## Staphylococcus aureus lyrA – Lysostaphin resistance protein A

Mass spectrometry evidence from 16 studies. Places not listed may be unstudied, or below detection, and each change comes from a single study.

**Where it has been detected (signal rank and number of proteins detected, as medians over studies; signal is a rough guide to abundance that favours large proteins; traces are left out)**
* cultured cells: no. 660 of 1400 (13 studies, middle half 560 to 720)

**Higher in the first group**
* Staphylococcus aureus strain BPH2819 cultured cells; pooled human serum (2 h) vs RPMI 1640 medium (2 h): 2.3× (n=6)
* Staphylococcus aureus USA300 LAC wild-type cells grown in TSB; 500 µM 2,2-dipyridyl (6 h) vs untreated: 1.5× (n=3)
* Staphylococcus aureus USA300 Lac (JE2) cells; 6 µM L15 (5 h) vs DMSO: 1.6× (n=4)
* Staphylococcus aureus JE2 (MRSA) cultures grown on agar; growth in milk vs growth on BHI: 2.5× (n=5)
* Staphylococcus aureus JE2 (MRSA) cultures grown on agar; growth in milk vs growth on bovine serum: 2.3× (n=5)

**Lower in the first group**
* Staphylococcus aureus NCTC 8325 cells grown in B medium; sorafenib-resistant isolate (3rd) vs wild type: 2.3× (n=4)
* Staphylococcus aureus cultures exposed to acidic DMEM; pknB deletion vs wild type: 1.8× (n=4)
* Staphylococcus aureus USA300 JE2 strains grown in Mueller-Hinton broth; monensin-resistant mutant 1 vs susceptible parent strain: 1.9× (n=2)
* Staphylococcus aureus USA300 JE2 strains grown in Mueller-Hinton broth; monensin-resistant mutant 2 vs susceptible parent strain: 1.6× (n=2)
* Staphylococcus aureus USA300 JE2 strains grown in Mueller-Hinton broth; monensin-resistant mutant 3 vs susceptible parent strain: 1.3× (n=2)
* Staphylococcus aureus USA300 JE2 strains grown in Mueller-Hinton broth; monensin-resistant mutant 4 vs susceptible parent strain: 1.5× (n=2)
* secreted proteins from Staphylococcus aureus USA300 LAC cultures grown in TSB; 6 h vs 3 h of growth: 5.2× (n=4)